== Mytilus galloprovincialis MGAL_10B014845 – NADP-dependent oxidoreductase domain-containing protein ==

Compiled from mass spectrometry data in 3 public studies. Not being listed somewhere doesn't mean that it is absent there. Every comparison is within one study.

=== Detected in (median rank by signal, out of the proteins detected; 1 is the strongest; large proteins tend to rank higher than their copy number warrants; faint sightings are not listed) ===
* gill  no. 620 of 3600 (1 study)
* hemocytes  no. 370 of 1100 (1 study)
* oocytes  no. 1800 of 2700 (1 study)